# Homo sapiens MLXIPL (Carbohydrate-responsive element-binding protein) [Q9NP71]

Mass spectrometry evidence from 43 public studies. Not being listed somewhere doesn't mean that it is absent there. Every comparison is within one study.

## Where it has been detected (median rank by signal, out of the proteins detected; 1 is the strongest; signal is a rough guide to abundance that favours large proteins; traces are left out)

* germinal vesicle oocytes	no. 970 of 6000 (1 study)
* SW1463 cells	no. 1500 of 8600 (1 study)
* 2-cell embryo	no. 1500 of 6100 (1 study)
* VL-17A cells	no. 2300 of 6100 (1 study)
* HepaRG cells	no. 1600 of 2400 (1 study)
* COR-L24 cells	no. 3000 of 8500 (1 study)
* liver spheroids	no. 2600 of 5900 (1 study)
* primary hepatocytes	no. 2900 of 5400 (2 studies)
* colorectal tumor	no. 4100 of 10000 (1 study)
* liver	no. 2900 of 4800 (8 studies, middle half 2000 to 3500)
* jejunal enteroids	no. 3500 of 6700 (1 study)
* hepatocytes	no. 2900 of 4500 (5 studies, 2300 to 3100)
* heart left ventricle	no. 3500 of 5500 (1 study)
* pancreatic islets	no. 4100 of 6900 (1 study)
* jejunal mucosa	no. 4000 of 6400 (1 study)
* jejunal enterocytes	no. 3900 of 6200 (1 study)
* HepG2 cells	no. 4600 of 8200 (7 studies, 2600 to 5600)
* colon cancer cells	no. 4200 of 6100 (1 study)
* MIA PaCa-2 cells	no. 5800 of 8600 (1 study)

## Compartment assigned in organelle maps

* cytosol (UniProt gives nucleus)	NCI-H1975 cells

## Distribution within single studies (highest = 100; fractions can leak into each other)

* HCC1187 cells 100, HCC1569 cells 45, MCF7 cells 43, HCC70 cells 41, down to LCC2 cells 33
* COR-L24 cells 100, KYSE-270 cells 2

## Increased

* rosiglitazone vs solvent control, in adipocytes differentiated in culture from stromal vascular fraction cells of human subcutaneous adipose tissue: quantified only in rosiglitazone (n=7)
* auxin-induced UPF1 depletion (12 h) vs DMSO, in human HCT116 cells with auxin-inducible degron-tagged UPF1: 1.9× (n=3)
* auxin-induced UPF1 depletion (15 h) vs DMSO, in human HCT116 cells with auxin-inducible degron-tagged UPF1: 1.5× (n=5)
* auxin-induced UPF1 depletion (24 h) vs DMSO, in human HCT116 cells with auxin-inducible degron-tagged UPF1: 3.2× (n=4)
* IFN-γ (48 h) vs no IFN-γ, both with negative control siRNA, in human NCI-H1944 lung adenocarcinoma cells: 1.3× (n=3)
* SW620 vs SW480 cells, in human SW620 colorectal adenocarcinoma cells vs human SW480 colorectal adenocarcinoma cells: 2.3× (n=3)

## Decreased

* adrenocortical tumour vs normal adrenal tissue, in adrenal gland tissue from children: 2× (n=32)
* CB039 (24 h) vs DMSO, in human HCT-116 colon cancer cells: 3.6× (n=4)
* CB093 (24 h) vs DMSO, in human HCT-116 colon cancer cells: 2× (n=4)
* PNPLA3-I148M vs wild-type PNPLA3, in human Hep3B hepatoma cells with endogenous PNPLA3 (HiBiT-tagged): 1.4× (n=8)
* basal-out suspension culture vs Matrigel culture, both in differentiation medium for 6 days, in human jejunal enteroids derived from adult stem cells: 2× (n=4)
* apical-out suspension culture vs Matrigel culture, both in differentiation medium for 6 days, in human jejunal enteroids derived from adult stem cells: 3.7× (n=4)
* JNJ-64619178 plus indisulam (96 h) vs DMSO, in human PSN1 pancreatic cancer cells: 2.2× (n=8)
* 10 µM TBBPA vs DMSO (8 days), in in vitro differentiated human SGBS adipocytes: 2.3× (n=4)

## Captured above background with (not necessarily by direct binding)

* wild-type consensus motif bait vs mutated consensus motif bait, in DNA-bait pull-downs from extracts of human acute leukemia cells: quantified only in consensus wild-type (n=4)

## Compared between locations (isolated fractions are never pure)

* hepatic stellate cells vs hepatocytes, in Homo sapiens: quantified only in Hepatocytes (n=3)

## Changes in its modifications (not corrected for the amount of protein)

* S196 phosphorylation (Q9NP71): 10% serum (10 min) vs untreated, in human HepG2 cells: 2.9× higher (n=4)
* S196 phosphorylation (Q9NP71): 2 µM rosiglitazone vs solvent control, in differentiated human SGBS adipocytes at day 12: quantified only in rosiglitazone (n=4)
* S602 phosphorylation (Q9NP71): 2 µM rosiglitazone vs solvent control, in differentiated human SGBS adipocytes at day 12: quantified only in rosiglitazone (n=4)
* S614 phosphorylation (Q9NP71): 10% serum (10 min) vs untreated, in human MIA PaCa-2 cells: 1.7× higher (n=4)
* S614 phosphorylation (Q9NP71): 2 µM rosiglitazone vs solvent control, in differentiated human SGBS adipocytes at day 12: 21× higher (n=4)